# Proteins co-purifying with FLAG-tagged ADAD2 from adult mouse testis

ADAD2 is a germ-cell protein with an adenosine deaminase domain that has been linked to the production of pachytene piRNAs, the small RNAs made in great numbers by meiotic spermatocytes. Transgenic mice expressing a functional epitope-tagged ADAD2 were used, and testis extracts were pulled down with an anti-FLAG antibody. The same pull-down from wild-type testis, which lacks the tagged protein, serves as the background control.

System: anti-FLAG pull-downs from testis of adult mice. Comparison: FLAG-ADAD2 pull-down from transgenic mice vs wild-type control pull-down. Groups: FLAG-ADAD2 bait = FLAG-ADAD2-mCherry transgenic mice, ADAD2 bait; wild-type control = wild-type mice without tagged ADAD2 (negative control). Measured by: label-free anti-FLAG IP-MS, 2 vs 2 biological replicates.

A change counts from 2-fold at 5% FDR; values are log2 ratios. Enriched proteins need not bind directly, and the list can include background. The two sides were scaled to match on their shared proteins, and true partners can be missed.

Of 1996 proteins tested, 2 were enriched.

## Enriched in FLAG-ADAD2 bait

| gene name | log2 ratio | consistent replicates |
| --- | --- | --- |
| Rnf17 | +3.9 | 2/2 |

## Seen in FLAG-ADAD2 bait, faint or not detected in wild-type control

| gene name | replicates detected |
| --- | --- |
| Adad2 | 2/2 |

Apart from the bait itself, the protein found enriched is RNF17, a germ-cell RING finger protein with Tudor domains that acts in the piRNA pathway. A testis lysate holds several cell types, so the partners seen here come mainly from cells that express the transgene, namely spermatocytes.